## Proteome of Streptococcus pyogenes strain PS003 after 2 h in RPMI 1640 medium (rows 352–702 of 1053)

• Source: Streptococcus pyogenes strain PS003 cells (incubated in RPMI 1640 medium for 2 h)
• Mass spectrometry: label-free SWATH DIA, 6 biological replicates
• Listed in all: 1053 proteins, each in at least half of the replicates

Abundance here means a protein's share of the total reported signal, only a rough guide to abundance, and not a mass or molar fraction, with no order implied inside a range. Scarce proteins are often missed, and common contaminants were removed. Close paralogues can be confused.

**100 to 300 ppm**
• adcR – Transcriptional regulator AdcR
• atpA – V-type ATP synthase alpha chain
• deoC – Deoxyribose-phosphate aldolase
• M6_Spy1614 – Uncharacterized protein Spy1614
• murC – UDP-N-acetylmuramate--L-alanine ligase
• rsmA – Ribosomal RNA small subunit methyltransferase A
• tsaD – tRNA N6-adenosine threonylcarbamoyltransferase
• WP_002982073.1 – L-serine ammonia-lyase, iron-sulfur-dependent, subunit alpha
• WP_002982196.1 – Holliday junction resolvase RuvX
• WP_002982348.1 – preprotein translocase subunit SecE
• WP_002982458.1 – ABC transporter ATP-binding protein
• WP_002982895.1 – MerR family transcriptional regulator
• WP_002983144.1 – DUF1129 domain-containing protein
• WP_002983189.1 – mannose-6-phosphate isomerase, class I
• WP_002983328.1 – acyl carrier protein
• WP_002983385.1 – aminoglycoside phosphotransferase
• WP_002983556.1 – glycerol kinase
• WP_002983671.1 – response regulator transcription factor
• WP_002983810.1 – YfcC family protein
• WP_002983907.1 – ArgR family transcriptional regulator
• WP_002984216.1 – D-alanine--poly(phosphoribitol) ligase subunit DltC
• WP_002984480.1 – GntR family transcriptional regulator
• WP_002984509.1 – phosphate ABC transporter ATP-binding protein
• WP_002984677.1 – xanthine phosphoribosyltransferase
• WP_002984696.1 – GTP pyrophosphokinase family protein
• WP_002984906.1 – DUF2969 domain-containing protein
• WP_002985140.1 – type I 3-dehydroquinate dehydratase
• WP_002985176.1 – ABC transporter ATP-binding protein
• WP_002985252.1 – YegS/Rv2252/BmrU family lipid kinase
• WP_002985305.1 – bifunctional oligoribonuclease/PAP phosphatase NrnA
• WP_002985678.1 – glycosyltransferase
• WP_002985908.1 – YneF family protein
• WP_002985956.1 – LemA family protein
• WP_002986334.1 – CoA-binding protein
• WP_002986446.1 – RidA family protein
• WP_002986618.1 – preprotein translocase subunit SecY
• WP_002987659.1 – chromosomal replication initiator protein DnaA
• WP_002987746.1 – type Z 30S ribosomal protein S14
• WP_002988233.1 – formate C-acetyltransferase
• WP_002988609.1 – ketoacyl-ACP synthase III
• WP_002988848.1 – Cof-type HAD-IIB family hydrolase
• WP_002989081.1 – rhodanese-like domain-containing protein
• WP_002989302.1 – CBS domain-containing protein
• WP_002989617.1 – GntR family transcriptional regulator
• WP_002989726.1 – hypothetical protein
• WP_002989931.1 – PTS mannose/fructose/sorbose transporter family subunit IID
• WP_002989991.1 – ABC transporter ATP-binding protein
• WP_002990429.1 – ABC transporter ATP-binding protein
• WP_002990808.1 – peptidylprolyl isomerase
• WP_002990829.1 – NUDIX hydrolase
• WP_002990917.1 – dTMP kinase
• WP_002990978.1 – glutamate racemase
• WP_002991064.1 – TrkA family potassium uptake protein
• WP_002991935.1 – RNA-binding transcriptional accessory protein
• WP_002992061.1 – ribulose-phosphate 3-epimerase
• WP_002992097.1 – glycerol dehydrogenase
• WP_002993124.1 – NAD(+) kinase
• WP_002993627.1 – ABC transporter ATP-binding protein
• WP_002993702.1 – bifunctional (p)ppGpp synthetase/guanosine-3',5'-bis(diphosphate) 3'-pyrophosphohydrolase
• WP_002993762.1 – acetyl-CoA carboxylase biotin carboxylase subunit
• WP_002993783.1 – DeoR/GlpR transcriptional regulator
• WP_002993892.1 – phosphate ABC transporter ATP-binding protein
• WP_002995339.1 – UDP-N-acetylenolpyruvoylglucosamine reductase
• WP_003057440.1 – phenylalanine--tRNA ligase subunit alpha
• WP_009880654.1 – oligoendopeptidase F
• WP_009881223.1 – ribonuclease Z
• WP_010922289.1 – NADP-dependent malic enzyme
• WP_010922347.1 – phosphopantothenoylcysteine decarboxylase
• WP_010922443.1 – dihydroorotate oxidase
• WP_010922552.1 – ammonia-dependent NAD(+) synthetase
• WP_010922576.1 – PTS sugar transporter subunit IIA
• WP_010922607.1 – Cof-type HAD-IIB family hydrolase
• WP_010922667.1 – 23S rRNA (guanosine(2251)-2'-O)-methyltransferase RlmB
• WP_011017334.1 – ABC transporter permease
• WP_011017608.1 – NAD-dependent DNA ligase LigA
• WP_011017620.1 – ABC transporter ATP-binding protein
• WP_011054207.1 – membrane protein insertase YidC
• WP_011054496.1 – DNA gyrase subunit A
• WP_011184306.1 – Cof-type HAD-IIB family hydrolase
• WP_011527483.1 – L-lactate oxidase
• WP_011528208.1 – tRNA guanosine(34) transglycosylase Tgt
• WP_011528540.1 – XRE family transcriptional regulator
• WP_011528901.1 – acetyl-CoA carboxylase carboxyltransferase subunit beta
• WP_011888994.1 – carbamoyl-phosphate synthase small subunit
• WP_012560555.1 – LacI family transcriptional regulator
• WP_012560609.1 – efflux RND transporter periplasmic adaptor subunit
• WP_014612409.1 – FadR family transcriptional regulator
• WP_014635794.1 – tRNA uridine-5-carboxymethylaminomethyl(34) synthesis enzyme MnmG
• WP_020905413.1 – acetyl-CoA carboxylase biotin carboxyl carrier protein
• WP_020905599.1 – helix-turn-helix domain-containing protein
• WP_023055187.1 – divergent AAA domain protein
• WP_023078944.1 – exodeoxyribonuclease III
• WP_023605089.1 – Mur ligase family protein
• WP_023609971.1 – cysteine--tRNA ligase
• WP_023610118.1 – D-alanine--D-alanine ligase
• WP_023610908.1 – UDP-N-acetylmuramoyl-L-alanine--D-glutamate ligase
• WP_023611142.1 – TIGR01457 family HAD-type hydrolase
• WP_023611686.1 – tRNA preQ1(34) S-adenosylmethionine ribosyltransferase-isomerase QueA
• WP_023611849.1 – pullulanase
• WP_023611850.1 – RIP metalloprotease RseP
• WP_023611860.1 – SseB protein
• WP_023611861.1 – NAD(P)H-dependent oxidoreductase
• WP_023611862.1 – 50S ribosomal protein L11 methyltransferase
• WP_023611867.1 – PTS IIBC component
• WP_023611908.1 – ABC transporter ATP-binding protein
• WP_023611913.1 – N-acetylglucosamine-6-phosphate deacetylase
• WP_023611917.1 – acetyl-CoA C-acetyltransferase
• WP_023611938.1 – LytR family transcriptional regulator
• WP_023611951.1 – glutamate-5-semialdehyde dehydrogenase
• WP_023611958.1 – histidine phosphatase family protein
• WP_023611964.1 – ABC transporter ATP-binding protein
• WP_023611965.1 – dihydroorotase
• WP_023611976.1 – polysaccharide deacetylase family protein
• WP_023611994.1 – ribosome biogenesis GTPase YlqF
• WP_023612004.1 – uracil-DNA glycosylase
• WP_023612008.1 – ribosome maturation factor RimM
• WP_023612018.1 – acid phosphatase AphA
• WP_023612019.1 – tRNA uridine-5-carboxymethylaminomethyl(34) synthesis GTPase MnmE
• WP_023612031.1 – dihydropteroate synthase
• WP_023612069.1 – V-type ATP synthase subunit B
• WP_023612109.1 – bifunctional phosphoribosylaminoimidazolecarboxamide formyltransferase/IMP cyclohydrolase
• WP_023612129.1 – ribosome biogenesis GTPase Der
• WP_023612142.1 – ribosome biogenesis GTPase YqeH
• WP_023612167.1 – response regulator transcription factor
• WP_023612213.1 – amino acid ABC transporter ATP-binding protein
• WP_023612239.1 – MBL fold metallo-hydrolase
• WP_023612260.1 – mannonate dehydratase
• WP_023612316.1 – N-acetyltransferase
• WP_023612356.1 – LPXTG cell wall anchor domain-containing protein
• WP_023612367.1 – C69 family dipeptidase
• WP_023612379.1 – endonuclease MutS2
• WP_023612396.1 – Xaa-Pro dipeptidyl-peptidase
• WP_023612401.1 – ABC transporter ATP-binding protein
• WP_023612409.1 – ABC transporter ATP-binding protein
• WP_023612416.1 – pur operon repressor
• WP_023612418.1 – DNA recombination protein RmuC
• WP_023612424.1 – ABC transporter ATP-binding protein
• WP_023612425.1 – SEC10/PgrA surface exclusion domain-containing protein
• WP_023612437.1 – rhamnan synthesis protein F
• WP_023612440.1 – glutathione-disulfide reductase
• WP_023612465.1 – phosphate ABC transporter substrate-binding protein PstS family protein
• WP_023612471.1 – hypothetical protein
• WP_023612485.1 – lipoate--protein ligase
• WP_023612493.1 – phospho-sugar mutase
• WP_023612509.1 – cell division protein SepF
• WP_023612543.1 – Hsp33 family molecular chaperone HslO
• WP_023612578.1 – tRNA 2-thiouridine(34) synthase MnmA
• WP_024623385.1
• WP_032465551.1 – DNA topoisomerase IV subunit A
• WP_032465561.1 – tryptophan--tRNA ligase
• WP_032465586.1 – 23S rRNA (uracil(1939)-C(5))-methyltransferase RlmD
• WP_032465593.1 – phosphoenolpyruvate carboxylase
• WP_032465597.1 – transporter substrate-binding domain-containing protein
• WP_032465605.1 – tRNA dihydrouridine synthase DusB
• WP_044559748.1 – LTA synthase family protein
• WP_050336051.1 – YSIRK-targeted surface antigen transcriptional regulator
• WP_050336119.1 – peptidase T
• WP_050336211.1 – type I DNA topoisomerase
• WP_050336413.1 – competence/damage-inducible protein A
• WP_080262810.1 – thiol reductase thioredoxin
• WP_080262814.1 – copper-translocating P-type ATPase
• WP_080262817.1 – DNA topoisomerase IV subunit B
• WP_080342647.1 – cholesterol-dependent cytolysin streptolysin O
• WP_082239974.1 – transaldolase
• WP_129758815.1 – acetyltransferase
• WP_129758832.1 – YSIRK-type signal peptide-containing protein

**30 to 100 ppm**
• murG – UDP-N-acetylglucosamine--N-acetylmuramyl-(pentapeptide) pyrophosphoryl-undecaprenol N-acetylglucosamine transferase
• nadD – Probable nicotinate-nucleotide adenylyltransferase
• WP_000108711.1 – type II toxin-antitoxin system RelB/DinJ family antitoxin
• WP_000868345.1 – 50S ribosomal protein L36
• WP_002981924.1 – aminoacyl-tRNA hydrolase
• WP_002982075.1 – L-serine ammonia-lyase, iron-sulfur-dependent, subunit beta
• WP_002982171.1 – arginine repressor
• WP_002982334.1 – hypothetical protein
• WP_002982567.1 – ribonucleotide reductase assembly protein NrdI
• WP_002982644.1 – PTS sugar transporter subunit IIB
• WP_002982760.1 – PTS lactose/cellobiose transporter subunit IIA
• WP_002983147.1 – magnesium transporter CorA family protein
• WP_002983364.1 – Cof-type HAD-IIB family hydrolase
• WP_002983486.1 – YlxR family protein
• WP_002983550.1 – DUF896 family protein
• WP_002983649.1 – guanylate kinase
• WP_002983817.1 – aspartate--ammonia ligase
• WP_002983930.1 – transcription repressor NadR
• WP_002984060.1 – uridine kinase
• WP_002984078.1 – bifunctional biotin--[acetyl-CoA-carboxylase] synthetase/biotin operon repressor
• WP_002984636.1 – hypothetical protein
• WP_002984745.1 – ABC transporter ATP-binding protein
• WP_002984871.1 – esterase family protein
• WP_002984880.1 – 8-oxo-dGTP diphosphatase
• WP_002985072.1 – KH domain-containing protein
• WP_002985094.1 – RluA family pseudouridine synthase
• WP_002985169.1 – glycosyltransferase family 2 protein
• WP_002985233.1 – F0F1 ATP synthase subunit epsilon
• WP_002985463.1 – HAD family phosphatase
• WP_002985838.1 – DNA replication initiation control protein YabA
• WP_002985894.1 – segregation/condensation protein B
• WP_002985900.1 – CBS domain-containing protein
• WP_002985931.1 – hypothetical protein
• WP_002986037.1 – amino acid ABC transporter ATP-binding protein
• WP_002986431.1 – V-type ATP synthase subunit E
• WP_002986671.1 – membrane protein
• WP_002987671.1 – RNA-binding S4 domain-containing protein
• WP_002988029.1 – isoprenyl transferase
• WP_002988151.1 – alpha/beta hydrolase
• WP_002988207.1 – XRE family transcriptional regulator
• WP_002988493.1 – hypothetical protein
• WP_002988501.1 – transcription antitermination factor NusB
• WP_002988647.1 – tRNA (adenosine(37)-N6)-threonylcarbamoyltransferase complex ATPase subunit type 1 TsaE
• WP_002988852.1 – DegV family protein
• WP_002988904.1 – amino acid ABC transporter permease
• WP_002988920.1 – amino acid permease
• WP_002989000.1 – extracellular solute-binding protein
• WP_002989120.1 – DNA repair protein RecN
• WP_002989242.1 – redoxin NrdH
• WP_002989569.1 – excinuclease ABC subunit B
• WP_002989634.1 – amino acid ABC transporter substrate-binding protein
• WP_002989679.1 – bifunctional riboflavin kinase/FAD synthetase
• WP_002989831.1 – cysteine desulfurase
• WP_002989842.1 – alcohol dehydrogenase
• WP_002989935.1 – PTS sugar transporter subunit IIA
• WP_002990104.1 – tRNA (adenine-N(1))-methyltransferase
• WP_002990215.1 – DeoR/GlpR transcriptional regulator
• WP_002990260.1 – YlbF/YmcA family competence regulator
• WP_002990557.1 – aminoacyl-tRNA deacylase
• WP_002990568.1 – U32 family peptidase
• WP_002990612.1 – Cof-type HAD-IIB family hydrolase
• WP_002990967.1 – rRNA pseudouridine synthase
• WP_002991282.1 – penicillin-binding protein
• WP_002992349.1 – exodeoxyribonuclease VII large subunit
• WP_002993251.1 – hypothetical protein
• WP_002993552.1 – FtsX-like permease family protein
• WP_002994002.1 – ribose-5-phosphate isomerase RpiA
• WP_003054030.1 – ABC transporter ATP-binding protein
• WP_009880369.1 – uracil-DNA glycosylase family protein
• WP_009880724.1 – copper homeostasis protein CutC
• WP_010922123.1 – ABC transporter permease
• WP_010922384.1 – LacI family transcriptional regulator
• WP_010922390.1 – extracellular solute-binding protein
• WP_010922605.1 – pyridoxal phosphate-dependent aminotransferase
• WP_010922750.1 – Gfo/Idh/MocA family oxidoreductase
• WP_011017899.1 – D-alanyl-lipoteichoic acid biosynthesis protein DltD
• WP_011054362.1 – hypothetical protein
• WP_011054410.1 – YbbR-like domain-containing protein
• WP_011054631.1 – UDP-N-acetylglucosamine 1-carboxyvinyltransferase
• WP_011106827.1 – tRNA 4-thiouridine(8) synthase ThiI
• WP_011284536.1 – arsenate reductase family protein
• WP_011284730.1 – AI-2E family transporter
• WP_011285234.1 – streptopain, partial
• WP_011527678.1 – 1-acyl-sn-glycerol-3-phosphate acyltransferase
• WP_011528190.1 – NAD glycohydrolase inhibitor
• WP_011528929.1 – alanine racemase
• WP_011888664.1 – class I SAM-dependent RNA methyltransferase
• WP_014407366.1 – 5'-methylthioadenosine/adenosylhomocysteine nucleosidase
• WP_014407529.1 – ABC transporter ATP-binding protein
• WP_014407784.1 – hypothetical protein
• WP_014635763.1 – C69 family dipeptidase
• WP_014635797.1 – energy-coupling factor transporter ATPase
• WP_020905130.1 – glutamine amidotransferase
• WP_020905210.1 – [citrate (pro-3S)-lyase] ligase
• WP_020905550.1 – hypothetical protein
• WP_021340694.1 – XRE family transcriptional regulator
• WP_021340997.1 – glucosamine-6-phosphate deaminase
• WP_021341168.1 – glutathione peroxidase
• WP_023078748.1 – cell wall metabolism sensor histidine kinase VicK
• WP_023079299.1 – D-tyrosyl-tRNA(Tyr) deacylase
• WP_023605278.1 – tRNA (adenosine(37)-N6)-threonylcarbamoyltransferase complex dimerization subunit type 1 TsaB
• WP_023611644.1 – 3-hydroxybutyrate dehydrogenase
• WP_023611819.1 – Cna B-type domain-containing protein
• WP_023611827.1 – alpha-glucosidase
• WP_023611834.1 – streptokinase
• WP_023611842.1 – PolC-type DNA polymerase III
• WP_023611853.1 – type I restriction-modification system subunit M
• WP_023611878.1 – metal-dependent transcriptional regulator
• WP_023611880.1 – S1 RNA-binding domain-containing protein
• WP_023611890.1 – Gfo/Idh/MocA family oxidoreductase
• WP_023611918.1 – copper chaperone
• WP_023611929.1 – 16S rRNA (cytosine(1402)-N(4))-methyltransferase RsmH
• WP_023611930.1 – primosomal protein N'
• WP_023611946.1 – glutamate 5-kinase
• WP_023611948.1 – enoyl-CoA hydratase
• WP_023611971.1 – serine hydroxymethyltransferase
• WP_023611973.1 – ABC transporter substrate-binding protein
• WP_023611985.1 – 5'-nucleotidase C-terminal domain protein
• WP_023611986.1 – Nif3-like dinuclear metal center hexameric protein
• WP_023611987.1 – SDR family oxidoreductase
• WP_023612003.1 – YihA family ribosome biogenesis GTP-binding protein
• WP_023612016.1 – CYTH domain-containing protein
• WP_023612027.1 – type 2 isopentenyl-diphosphate Delta-isomerase
• WP_023612030.1 – leucine-rich repeat domain-containing protein
• WP_023612033.1 – fibronectin/fibrinogen-binding protein
• WP_023612046.1 – dihydrofolate reductase
• WP_023612062.1 – hypothetical protein
• WP_023612101.1 – hypothetical protein
• WP_023612102.1 – phosphoribosylformylglycinamidine synthase
• WP_023612126.1 – 16S rRNA (guanine(527)-N(7))-methyltransferase RsmG
• WP_023612131.1 – YSIRK-type signal peptide-containing protein
• WP_023612133.1 – zinc metalloprotease HtpX
• WP_023612136.1 – ribosome silencing factor
• WP_023612140.1 – UDP-N-acetylmuramoyl-L-alanyl-D-glutamate--L-lysine ligase
• WP_023612141.1 – HD domain-containing protein
• WP_023612178.1 – PhoH family protein
• WP_023612191.1 – C5a peptidase
• WP_023612200.1 – alpha/beta hydrolase
• WP_023612212.1 – DNA helicase PcrA
• WP_023612220.1 – protein B
• WP_023612222.1 – DNA polymerase III subunit alpha
• WP_023612287.1 – DEAD/DEAH box helicase
• WP_023612290.1 – SDR family NAD(P)-dependent oxidoreductase
• WP_023612298.1 – glycoside hydrolase
• WP_023612300.1 – DUF4430 domain-containing protein
• WP_023612307.1 – HD domain-containing protein
• WP_023612323.1 – YvcK family protein
• WP_023612329.1 – zinc ABC transporter substrate-binding protein AdcA
• WP_023612343.1 – aminoacyltransferase
• WP_023612383.1 – glycoside hydrolase family 32 protein
• WP_023612415.1 – DNA repair protein RadA
• WP_023612419.1 – ABC transporter ATP-binding protein
• WP_023612422.1 – N-acetylneuraminate lyase
• WP_023612439.1 – aspartate carbamoyltransferase catalytic subunit
• WP_023612441.1 – arylsulfatase
• WP_023612476.1 – glycine cleavage system protein H
• WP_023612481.1 – tRNA pseudouridine(55) synthase TruB
• WP_023612511.1 – deoxyribodipyrimidine photo-lyase
• WP_023612534.1 – DUF4479 domain-containing protein
• WP_023612538.1 – glutamyl aminopeptidase
• WP_023612559.1 – alpha,alpha-phosphotrehalase
• WP_023612574.1 – replicative DNA helicase
• WP_023612577.1 – phosphatidylglycerophosphatase A
• WP_023612588.1 – Holliday junction branch migration protein RuvA
• WP_023612609.1 – DHH family phosphoesterase
• WP_032463126.1 – QVPTGV class sortase B protein-sorting domain-containing protein
• WP_032465540.1 – hypothetical protein
• WP_032465550.1
• WP_032465564.1 – endolytic transglycosylase MltG
• WP_032465601.1 – class I SAM-dependent methyltransferase
• WP_050336049.1 – ABC transporter permease subunit
• WP_050336074.1 – DNA translocase FtsK
• WP_050336280.1 – deacetylase
• WP_050336330.1 – penicillin-binding protein
• WP_050336383.1 – type I restriction endonuclease subunit R
• WP_050336416.1 – hypothetical protein
• WP_076638077.1 – TIGR01440 family protein
• WP_080262839.1 – 3-phosphoshikimate 1-carboxyvinyltransferase
• WP_080262846.1 – TatD family deoxyribonuclease
• WP_080262847.1 – metallophosphatase
• WP_080262854.1 – penicillin-binding protein
• WP_082239964.1 – ribonuclease R
• WP_082239973.1 – hypothetical protein
• WP_129758853.1 – LPXTG cell wall anchor domain-containing protein
• WP_129758859.1 – VWA domain-containing protein